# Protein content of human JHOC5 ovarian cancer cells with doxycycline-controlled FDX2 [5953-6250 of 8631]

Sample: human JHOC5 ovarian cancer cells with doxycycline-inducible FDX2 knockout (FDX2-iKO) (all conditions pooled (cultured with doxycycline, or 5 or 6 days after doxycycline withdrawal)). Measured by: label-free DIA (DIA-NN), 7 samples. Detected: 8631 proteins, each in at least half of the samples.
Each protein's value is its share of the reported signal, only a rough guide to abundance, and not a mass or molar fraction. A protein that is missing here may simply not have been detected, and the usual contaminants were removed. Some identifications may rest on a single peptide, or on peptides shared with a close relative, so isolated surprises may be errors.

| Symbol | Protein name | Amount (ppm) | Seen in |
| --- | --- | --- | --- |
| ATP6V0D2 | V-type proton ATPase subunit d 2 | 8.3 | 4/7 |
| ECM1 | Extracellular matrix protein 1 | 8.3 | 7/7 |
| ZNF524 | Zinc finger protein 524 | 8.3 | 7/7 |
| WWOX | WW domain-containing oxidoreductase | 8.3 | 7/7 |
| OSBPL6 | Oxysterol-binding protein-related protein 6 | 8.3 | 7/7 |
| TMEM120A | Transmembrane protein 120A | 8.3 | 7/7 |
| IKBKB | Inhibitor of nuclear factor kappa-B kinase subunit beta | 8.3 | 7/7 |
| EPC1 | Enhancer of polycomb homolog 1 | 8.3 | 7/7 |
| NKIRAS2 | NF-kappa-B inhibitor-interacting Ras-like protein 2 | 8.3 | 7/7 |
| NAGPA | N-acetylglucosamine-1-phosphodiester alpha-N-acetylglucosaminidase | 8.3 | 7/7 |
| GALNT11 | Polypeptide N-acetylgalactosaminyltransferase 11 | 8.3 | 6/7 |
| HERC1 | Probable E3 ubiquitin-protein ligase HERC1 | 8.3 | 7/7 |
| TAF1 | Transcription initiation factor TFIID subunit 1 | 8.3 | 7/7 |
| AKAP10 | A-kinase anchor protein 10, mitochondrial | 8.3 | 7/7 |
| PAXIP1 | PAX-interacting protein 1 | 8.3 | 7/7 |
| TTL | Tubulin--tyrosine ligase | 8.2 | 7/7 |
| C8orf82 | UPF0598 protein C8orf82 | 8.2 | 7/7 |
| RNF187 | E3 ubiquitin-protein ligase RNF187 | 8.2 | 7/7 |
| ETFDH | Electron transfer flavoprotein-ubiquinone oxidoreductase, mitochondrial | 8.2 | 7/7 |
| SLC2A6 | Solute carrier family 2, facilitated glucose transporter member 6 | 8.2 | 7/7 |
| AKTIP | AKT-interacting protein | 8.2 | 7/7 |
| VPS39 | Vam6/Vps39-like protein | 8.2 | 7/7 |
| NEK6 | Serine/threonine-protein kinase Nek6 | 8.2 | 7/7 |
| ARFGEF3 | Brefeldin A-inhibited guanine nucleotide-exchange protein 3 | 8.2 | 7/7 |
| SLC19A2 | Thiamine transporter 1 | 8.2 | 7/7 |
| DNLZ | DNL-type zinc finger protein | 8.2 | 7/7 |
| B3GALT5 | Beta-1,3-galactosyltransferase 5 | 8.2 | 7/7 |
| RAB8A | Ras-related protein Rab-8A | 8.2 | 7/7 |
| MYO19 | Unconventional myosin-XIX | 8.2 | 7/7 |
| WWP2 | NEDD4-like E3 ubiquitin-protein ligase WWP2 | 8.2 | 7/7 |
| BEND3 | BEN domain-containing protein 3 | 8.2 | 7/7 |
| SLC18B1 | MFS-type transporter SLC18B1 | 8.2 | 7/7 |
| CHCHD5 | Coiled-coil-helix-coiled-coil-helix domain-containing protein 5 | 8.2 | 7/7 |
| SLC67A1 | Solute carrier family 67 member A1 | 8.2 | 7/7 |
| TAFAZZIN | Tafazzin | 8.2 | 7/7 |
| CENPS | Centromere protein S | 8.2 | 7/7 |
| PRKD1 | Serine/threonine-protein kinase D1 | 8.2 | 7/7 |
| FGFR1 | Fibroblast growth factor receptor 1 | 8.2 | 7/7 |
| ENTPD6 | Ectonucleoside triphosphate diphosphohydrolase 6 | 8.1 | 7/7 |
| RPAP2 | Putative RNA polymerase II subunit B1 CTD phosphatase RPAP2 | 8.1 | 7/7 |
| RXRA | Retinoic acid receptor RXR-alpha | 8.1 | 7/7 |
| ARFRP1 | ADP-ribosylation factor-related protein 1 | 8.1 | 7/7 |
| UBE2J2 | Ubiquitin-conjugating enzyme E2 J2 | 8.1 | 7/7 |
| SENP6 | Sentrin-specific protease 6 | 8.1 | 7/7 |
| HIKESHI | Protein Hikeshi | 8.1 | 7/7 |
| ACSL5 | Long-chain-fatty-acid--CoA ligase 5 | 8.1 | 7/7 |
| ZBTB7A | Zinc finger and BTB domain-containing protein 7A | 8.1 | 7/7 |
| UQCC5 | Ubiquinol-cytochrome c reductase complex assembly factor 5 | 8.1 | 7/7 |
| PURB | Transcriptional regulator protein Pur-beta | 8.1 | 7/7 |
| ZNF644 | Zinc finger protein 644 | 8.1 | 7/7 |
| HMGXB4 | HMG domain-containing protein 4 | 8.1 | 7/7 |
| GPAM | Glycerol-3-phosphate acyltransferase 1, mitochondrial | 8.1 | 7/7 |
| BLTP2 | Bridge-like lipid transfer protein family member 2 | 8.1 | 7/7 |
| GRAMD2B | GRAM domain-containing protein 2B | 8.1 | 7/7 |
| NKAP | NF-kappa-B-activating protein | 8.1 | 7/7 |
| FAM76A | Protein FAM76A | 8.1 | 7/7 |
| SIPA1L2 | Signal-induced proliferation-associated 1-like protein 2 | 8.1 | 7/7 |
| IP6K1 | Inositol hexakisphosphate kinase 1 | 8.1 | 7/7 |
| ARHGEF18 | Rho guanine nucleotide exchange factor 18 | 8.1 | 7/7 |
| CNTNAP1 | Contactin-associated protein 1 | 8.1 | 7/7 |
| MICA | MHC class I polypeptide-related sequence A | 8.1 | 7/7 |
| ATRN | Attractin | 8 | 7/7 |
| MAGI3 | Membrane-associated guanylate kinase, WW and PDZ domain-containing protein 3 | 8 | 7/7 |
| DPP7 | Dipeptidyl peptidase 2 | 8 | 7/7 |
| GLCE | D-glucuronyl C5-epimerase | 8 | 7/7 |
| ZFC3H1 | Zinc finger C3H1 domain-containing protein | 8 | 7/7 |
| ORC6 | Origin recognition complex subunit 6 | 8 | 5/7 |
| CDYL2 | Chromodomain Y-like protein 2 | 8 | 7/7 |
| SLC25A21 | Mitochondrial 2-oxodicarboxylate carrier | 8 | 7/7 |
| AKT2 | RAC-beta serine/threonine-protein kinase | 8 | 7/7 |
| ZFYVE19 | Abscission/NoCut checkpoint regulator | 8 | 7/7 |
| COA8 | Cytochrome c oxidase assembly factor 8 | 8 | 7/7 |
| TTPAL | Alpha-tocopherol transfer protein-like | 8 | 7/7 |
| PRMT7 | Protein arginine N-methyltransferase 7 | 8 | 7/7 |
| PROS1 | Vitamin K-dependent protein S | 8 | 7/7 |
| PMS2 | Mismatch repair endonuclease PMS2 | 8 | 7/7 |
| POLR3H | DNA-directed RNA polymerase III subunit RPC8 | 8 | 7/7 |
| RPS29 | Small ribosomal subunit protein uS14 | 8 | 7/7 |
| CCDC174 | Coiled-coil domain-containing protein 174 | 8 | 7/7 |
| SLC25A33 | Solute carrier family 25 member 33 | 8 | 7/7 |
| GARRE1 | Granule associated Rac and RHOG effector protein 1 | 8 | 7/7 |
| FAIM | Fas apoptotic inhibitory molecule 1 | 8 | 7/7 |
| INO80 | Chromatin-remodeling ATPase INO80 | 8 | 7/7 |
| ACAD10 | Acyl-CoA dehydrogenase family member 10 | 8 | 7/7 |
| HSCB | Iron-sulfur cluster co-chaperone protein HscB | 8 | 7/7 |
| KANSL1 | KAT8 regulatory NSL complex subunit 1 | 8 | 7/7 |
| PRCC | Proline-rich protein PRCC | 8 | 7/7 |
| ATF6 | Cyclic AMP-dependent transcription factor ATF-6 alpha | 7.9 | 7/7 |
| SNX14 | Sorting nexin-14 | 7.9 | 7/7 |
| LRRC8D | Volume-regulated anion channel subunit LRRC8D | 7.9 | 7/7 |
| FBXL20 | F-box/LRR-repeat protein 20 | 7.9 | 7/7 |
| LTBP3 | Latent-transforming growth factor beta-binding protein 3 | 7.9 | 7/7 |
| ILRUN | Protein ILRUN | 7.9 | 7/7 |
| NUP42 | Nucleoporin NUP42 | 7.9 | 7/7 |
| OSBPL1A | Oxysterol-binding protein-related protein 1 | 7.9 | 7/7 |
| RNF115 | E3 ubiquitin-protein ligase RNF115 | 7.9 | 7/7 |
| ERCC5 | DNA excision repair protein ERCC-5 | 7.9 | 7/7 |
| RFX5 | DNA-binding protein RFX5 | 7.9 | 7/7 |
| NOVA1 | RNA-binding protein Nova-1 | 7.9 | 7/7 |
| SLC27A2 | Long-chain fatty acid transport protein 2 | 7.9 | 7/7 |
| CSGALNACT2 | Chondroitin sulfate N-acetylgalactosaminyltransferase 2 | 7.9 | 7/7 |
| TRAF1 | TNF receptor-associated factor 1 | 7.8 | 7/7 |
| MTNAP1 | Mitochondrial nucleoid-associated protein 1 | 7.8 | 7/7 |
| AEBP2 | Zinc finger protein AEBP2 | 7.8 | 7/7 |
| WDSUB1 | WD repeat, SAM and U-box domain-containing protein 1 | 7.8 | 7/7 |
| NEBL | Nebulette | 7.8 | 7/7 |
| TMEM115 | Transmembrane protein 115 | 7.8 | 7/7 |
| FUT11 | GDP-fucose protein O-fucosyltransferase 4 | 7.8 | 7/7 |
| BLOC1S6 | Biogenesis of lysosome-related organelles complex 1 subunit 6 | 7.8 | 7/7 |
| CCNT2 | Cyclin-T2 | 7.8 | 7/7 |
| VPS37C | Vacuolar protein sorting-associated protein 37C | 7.8 | 7/7 |
| HLCS | Biotin--protein ligase | 7.8 | 7/7 |
| GPANK1 | G patch domain and ankyrin repeat-containing protein 1 | 7.8 | 7/7 |
| RABL2A/RABL2B | Rab-like protein 2A | 7.8 | 7/7 |
| RLIM | E3 ubiquitin-protein ligase RLIM | 7.8 | 7/7 |
| CA13 | Carbonic anhydrase 13 | 7.8 | 7/7 |
| SUCO | SUN domain-containing ossification factor | 7.8 | 7/7 |
| ZFTRAF1 | Zinc finger TRAF-type-containing protein 1 | 7.8 | 7/7 |
| SMPD1 | Sphingomyelin phosphodiesterase | 7.8 | 7/7 |
| SYNM | Synemin | 7.8 | 7/7 |
| RSBN1L | Lysine-specific demethylase RSBN1L | 7.8 | 7/7 |
| KLC4 | Kinesin light chain 4 | 7.8 | 7/7 |
| WDR81 | WD repeat-containing protein 81 | 7.8 | 7/7 |
| PHLDA2 | Pleckstrin homology-like domain family A member 2 | 7.8 | 7/7 |
| MAP3K6 | Mitogen-activated protein kinase kinase kinase 6 | 7.8 | 7/7 |
| STK25 | Serine/threonine-protein kinase 25 | 7.7 | 7/7 |
| SIN3B | Paired amphipathic helix protein Sin3b | 7.7 | 7/7 |
| EML1 | Echinoderm microtubule-associated protein-like 1 | 7.7 | 7/7 |
| C19orf12 | Protein C19orf12 | 7.7 | 7/7 |
| RIN2 | Ras and Rab interactor 2 | 7.7 | 7/7 |
| HIGD1A | HIG1 domain family member 1A, mitochondrial | 7.7 | 7/7 |
| TAF15 | TATA-binding protein-associated factor 2N | 7.7 | 7/7 |
| SHROOM2 | Protein Shroom2 | 7.7 | 7/7 |
| ADO | 2-aminoethanethiol dioxygenase | 7.7 | 7/7 |
| RPS6KB1 | Ribosomal protein S6 kinase beta-1 | 7.7 | 7/7 |
| ZNF668 | Zinc finger protein 668 | 7.7 | 7/7 |
| TUFT1 | Tuftelin | 7.7 | 7/7 |
| INPP1 | Inositol polyphosphate 1-phosphatase | 7.7 | 7/7 |
| STARD7 | StAR-related lipid transfer protein 7, mitochondrial | 7.7 | 7/7 |
| TMEM161B | Transmembrane protein 161B | 7.7 | 7/7 |
| TUBGCP5 | Gamma-tubulin complex component 5 | 7.7 | 7/7 |
| DYM | Dymeclin | 7.7 | 7/7 |
| GTPBP3 | 5-taurinomethyluridine-[tRNA] synthase subunit GTPB3, mitochondrial | 7.7 | 7/7 |
| EHBP1 | EH domain-binding protein 1 | 7.7 | 7/7 |
| FEZ2 | Fasciculation and elongation protein zeta-2 | 7.7 | 7/7 |
| FSAF1 | 40S small subunit processome assembly factor 1 | 7.7 | 7/7 |
| B4GALT4 | Beta-1,4-galactosyltransferase 4 | 7.6 | 7/7 |
| IFRD2 | Interferon-related developmental regulator 2 | 7.6 | 7/7 |
| TBC1D12 | TBC1 domain family member 12 | 7.6 | 7/7 |
| CCDC186 | Coiled-coil domain-containing protein 186 | 7.6 | 7/7 |
| FBXW4 | F-box/WD repeat-containing protein 4 | 7.6 | 7/7 |
| MMAA | Methylmalonic aciduria type A protein, mitochondrial | 7.6 | 7/7 |
| AP1AR | AP-1 complex-associated regulatory protein | 7.6 | 7/7 |
| MAPKAP1 | Target of rapamycin complex 2 subunit MAPKAP1 | 7.6 | 7/7 |
| YOD1 | Ubiquitin thioesterase OTU1 | 7.6 | 7/7 |
| DVL3 | Segment polarity protein dishevelled homolog DVL-3 | 7.6 | 7/7 |
| PEX12 | Peroxisome assembly protein 12 | 7.6 | 7/7 |
| PDP2 | [Pyruvate dehydrogenase [acetyl-transferring]]-phosphatase 2, mitochondrial | 7.6 | 7/7 |
| CKLF | Chemokine-like factor | 7.5 | 7/7 |
| XPA | DNA repair protein complementing XP-A cells | 7.5 | 7/7 |
| TEP1 | Telomerase protein component 1 | 7.5 | 7/7 |
| FASTKD3 | FAST kinase domain-containing protein 3, mitochondrial | 7.5 | 7/7 |
| SLC35F2 | Solute carrier family 35 member F2 | 7.5 | 7/7 |
| MMACHC | Cyanocobalamin reductase / alkylcobalamin dealkylase | 7.5 | 7/7 |
| USP37 | Ubiquitin carboxyl-terminal hydrolase 37 | 7.5 | 6/7 |
| FAM118A | Protein FAM118A | 7.5 | 7/7 |
| NCKIPSD | NCK-interacting protein with SH3 domain | 7.5 | 7/7 |
| IL10RB | Interleukin-10 receptor subunit beta | 7.5 | 7/7 |
| VPS37B | Vacuolar protein sorting-associated protein 37B | 7.5 | 7/7 |
| CTSS | Cathepsin S | 7.5 | 7/7 |
| GABPB1 | GA-binding protein subunit beta-1 | 7.5 | 7/7 |
| TMEM259 | Membralin | 7.5 | 7/7 |
| THAP12 | 52 kDa repressor of the inhibitor of the protein kinase | 7.5 | 7/7 |
| POT1 | Protection of telomeres protein 1 | 7.5 | 7/7 |
| NANP | N-acylneuraminate-9-phosphatase | 7.5 | 7/7 |
| RPS6KA5 | Ribosomal protein S6 kinase alpha-5 | 7.5 | 7/7 |
| FBXW11 | F-box/WD repeat-containing protein 11 | 7.5 | 7/7 |
| CMIP | C-Maf-inducing protein | 7.5 | 7/7 |
| USP28 | Ubiquitin carboxyl-terminal hydrolase 28 | 7.5 | 7/7 |
| FLCN | Folliculin | 7.5 | 7/7 |
| TMEM18 | Transmembrane protein 18 | 7.5 | 7/7 |
| PITPNM1 | Membrane-associated phosphatidylinositol transfer protein 1 | 7.5 | 7/7 |
| VTI1A | Vesicle transport through interaction with t-SNAREs homolog 1A | 7.5 | 7/7 |
| TNRC6A | Trinucleotide repeat-containing gene 6A protein | 7.5 | 7/7 |
| PKD2 | Polycystin-2 | 7.5 | 7/7 |
| GPATCH11 | G patch domain-containing protein 11 | 7.4 | 7/7 |
| DYNC2I2 | Cytoplasmic dynein 2 intermediate chain 2 | 7.4 | 7/7 |
| CAMKK1 | Calcium/calmodulin-dependent protein kinase kinase 1 | 7.4 | 7/7 |
| ADCK5 | Uncharacterized aarF domain-containing protein kinase 5 | 7.4 | 7/7 |
| BPGM | Bisphosphoglycerate mutase | 7.4 | 7/7 |
| TNK2 | Activated CDC42 kinase 1 | 7.4 | 7/7 |
| MROH1 | Maestro heat-like repeat-containing protein family member 1 | 7.4 | 7/7 |
| ST7 | Suppressor of tumorigenicity 7 protein | 7.4 | 7/7 |
| SCARB1 | Scavenger receptor class B member 1 | 7.4 | 7/7 |
| TLCD3A | TLC domain-containing protein 3A | 7.4 | 7/7 |
| PLCD3 | 1-phosphatidylinositol 4,5-bisphosphate phosphodiesterase delta-3 | 7.4 | 7/7 |
| AP4S1 | AP-4 complex subunit sigma-1 | 7.4 | 7/7 |
| SLC9A8 | Sodium/hydrogen exchanger 8 | 7.4 | 7/7 |
| GALK2 | N-acetylgalactosamine kinase | 7.4 | 7/7 |
| LIMD1 | LIM domain-containing protein 1 | 7.4 | 7/7 |
| TMEM39A | Transmembrane protein 39A | 7.4 | 7/7 |
| ZDHHC18 | Palmitoyltransferase ZDHHC18 | 7.4 | 7/7 |
| SLC19A1 | Reduced folate transporter | 7.4 | 7/7 |
| LRRC42 | Leucine-rich repeat-containing protein 42 | 7.4 | 7/7 |
| FNIP1 | Folliculin-interacting protein 1 | 7.4 | 7/7 |
| CUTA | Protein CutA | 7.4 | 7/7 |
| SLC30A5 | Proton-coupled zinc antiporter SLC30A5 | 7.4 | 7/7 |
| MYO9A | Unconventional myosin-IXa | 7.4 | 7/7 |
| LENG1 | Leukocyte receptor cluster member 1 | 7.3 | 7/7 |
| TM2D1 | TM2 domain-containing protein 1 | 7.3 | 7/7 |
| ARHGAP27 | Rho GTPase-activating protein 27 | 7.3 | 7/7 |
| GALNS | N-acetylgalactosamine-6-sulfatase | 7.3 | 7/7 |
| DNAJC30 | DnaJ homolog subfamily C member 30, mitochondrial | 7.3 | 7/7 |
| POLR3G | DNA-directed RNA polymerase III subunit RPC7 | 7.3 | 7/7 |
| SKA1 | SKA complex subunit 1 | 7.3 | 7/7 |
| SMIM26 | Small integral membrane protein 26 | 7.3 | 7/7 |
| ENTPD5 | Nucleoside diphosphate phosphatase ENTPD5 | 7.3 | 7/7 |
| ASF1B | Histone chaperone ASF1B | 7.3 | 5/7 |
| GPS2 | G protein pathway suppressor 2 | 7.3 | 7/7 |
| DENND1A | DENN domain-containing protein 1A | 7.3 | 7/7 |
| PTPRA | Receptor-type tyrosine-protein phosphatase alpha | 7.3 | 7/7 |
| BRWD1 | Bromodomain and WD repeat-containing protein 1 | 7.3 | 7/7 |
| DHX32 | Putative pre-mRNA-splicing factor ATP-dependent RNA helicase DHX32 | 7.3 | 7/7 |
| VEZT | Vezatin | 7.3 | 7/7 |
| MON1B | Vacuolar fusion protein MON1 homolog B | 7.3 | 7/7 |
| FADS3 | Fatty acid desaturase 3 | 7.3 | 7/7 |
| TFAP2A | Transcription factor AP-2-alpha | 7.3 | 7/7 |
| YIPF1 | Protein YIPF1 | 7.3 | 7/7 |
| IRAK4 | Interleukin-1 receptor-associated kinase 4 | 7.3 | 7/7 |
| C19orf47 | Uncharacterized protein C19orf47 | 7.3 | 7/7 |
| GTF2IRD1 | General transcription factor II-I repeat domain-containing protein 1 | 7.2 | 5/7 |
| CHKA | Choline kinase alpha | 7.2 | 7/7 |
| ARHGAP31 | Rho GTPase-activating protein 31 | 7.2 | 7/7 |
| PPP2R2D | Serine/threonine-protein phosphatase 2A 55 kDa regulatory subunit B delta isoform | 7.2 | 7/7 |
| COP1 | E3 ubiquitin-protein ligase COP1 | 7.2 | 7/7 |
| OCM2/OCM | Oncomodulin-2 | 7.2 | 7/7 |
| CAMLG | Guided entry of tail-anchored proteins factor CAMLG | 7.2 | 7/7 |
| ADGRL2 | Adhesion G protein-coupled receptor L2 | 7.2 | 7/7 |
| PEX13 | Peroxisomal membrane protein PEX13 | 7.2 | 7/7 |
| MTRF1L | Peptide chain release factor 1-like, mitochondrial | 7.2 | 7/7 |
| VPS13A | Intermembrane lipid transfer protein VPS13A | 7.2 | 7/7 |
| DCAF6 | DDB1- and CUL4-associated factor 6 | 7.2 | 7/7 |
| SLC7A6OS | Probable RNA polymerase II nuclear localization protein SLC7A6OS | 7.2 | 7/7 |
| WWC1 | Protein KIBRA | 7.2 | 7/7 |
| OTUD3 | OTU domain-containing protein 3 | 7.2 | 7/7 |
| SP140 | Nuclear body protein SP140 | 7.2 | 7/7 |
| C1orf174 | UPF0688 protein C1orf174 | 7.1 | 7/7 |
| MED11 | Mediator of RNA polymerase II transcription subunit 11 | 7.1 | 7/7 |
| ERICH1 | Glutamate-rich protein 1 | 7.1 | 7/7 |
| MEGF9 | Multiple epidermal growth factor-like domains protein 9 | 7.1 | 7/7 |
| PCGF2 | Polycomb group RING finger protein 2 | 7.1 | 7/7 |
| CHCHD7 | Coiled-coil-helix-coiled-coil-helix domain-containing protein 7 | 7.1 | 7/7 |
| ING3 | Inhibitor of growth protein 3 | 7.1 | 7/7 |
| Mgu | Uroporphyrinogen-III synthase | 7.1 | 7/7 |
| BBS1 | BBSome complex member BBS1 | 7.1 | 7/7 |
| TUBE1 | Tubulin epsilon chain | 7.1 | 7/7 |
| LMTK2 | Serine/threonine-protein kinase LMTK2 | 7.1 | 7/7 |
| KIF18B | Kinesin-like protein KIF18B | 7.1 | 5/7 |
| PCDHA12 | Protocadherin alpha-12 | 7.1 | 7/7 |
| ATF7IP | Activating transcription factor 7-interacting protein 1 | 7.1 | 7/7 |
| BLOC1S4 | Biogenesis of lysosome-related organelles complex 1 subunit 4 | 7.1 | 7/7 |
| DTWD1 | tRNA-uridine aminocarboxypropyltransferase 1 | 7.1 | 7/7 |
| LRCH4 | Leucine-rich repeat and calponin homology domain-containing protein 4 | 7.1 | 7/7 |
| BICD1 | Protein bicaudal D homolog 1 | 7.1 | 7/7 |
| RREB1 | Ras-responsive element-binding protein 1 | 7.1 | 7/7 |
| TXNDC16 | Thioredoxin domain-containing protein 16 | 7.1 | 7/7 |
| TADA2B | Transcriptional adapter 2-beta | 7.1 | 7/7 |
| TSPAN1 | Tetraspanin-1 | 7.1 | 7/7 |
| SCAMP2 | Secretory carrier-associated membrane protein 2 | 7.1 | 7/7 |
| AP4M1 | AP-4 complex subunit mu-1 | 7.1 | 7/7 |
| ZFYVE1 | Zinc finger FYVE domain-containing protein 1 | 7.1 | 7/7 |
| GALNT4 | Polypeptide N-acetylgalactosaminyltransferase 4 | 7.1 | 7/7 |
| GINM1 | Glycoprotein integral membrane protein 1 | 7.1 | 7/7 |
| GOLPH3 | Golgi phosphoprotein 3 | 7 | 7/7 |
| HEXIM2 | Protein HEXIM2 | 7 | 7/7 |
| SENP2 | Sentrin-specific protease 2 | 7 | 7/7 |
| SNX30 | Sorting nexin-30 | 7 | 7/7 |
| NR2C1 | Nuclear receptor subfamily 2 group C member 1 | 7 | 7/7 |
| PDZK1 | Na(+)/H(+) exchange regulatory cofactor NHE-RF3 | 7 | 7/7 |
| BDH1 | D-beta-hydroxybutyrate dehydrogenase, mitochondrial | 7 | 7/7 |
| MGRN1 | E3 ubiquitin-protein ligase MGRN1 | 7 | 7/7 |
| PIGO | GPI ethanolamine phosphate transferase 3, catalytic subunit | 7 | 7/7 |
| SLC35C1 | GDP-fucose transporter 1 | 7 | 7/7 |
| MIS18A | Protein Mis18-alpha | 7 | 5/7 |
| AFAP1L2 | Actin filament-associated protein 1-like 2 | 7 | 7/7 |
| KIAA0753 | Protein moonraker | 7 | 7/7 |
| PEX1 | Peroxisomal ATPase PEX1 | 7 | 7/7 |
| KMT2D | Histone-lysine N-methyltransferase 2D | 7 | 7/7 |
| USP25 | Ubiquitin carboxyl-terminal hydrolase 25 | 7 | 7/7 |
| DNMT3A | DNA (cytosine-5)-methyltransferase 3A | 7 | 7/7 |
| BACE2 | Beta-secretase 2 | 7 | 7/7 |
| CCNB2 | G2/mitotic-specific cyclin-B2 | 7 | 5/7 |
| RUNDC1 | RUN domain-containing protein 1 | 7 | 7/7 |
| GEMIN8 | Gem-associated protein 8 | 7 | 7/7 |
| DTNA | Dystrobrevin alpha | 7 | 7/7 |
| CASP9 | Caspase-9 | 7 | 7/7 |
| NUDT4B | Diphosphoinositol polyphosphate phosphohydrolase NUDT4B | 7 | 7/7 |
| APOBEC3F | DNA dC->dU-editing enzyme APOBEC-3F | 7 | 7/7 |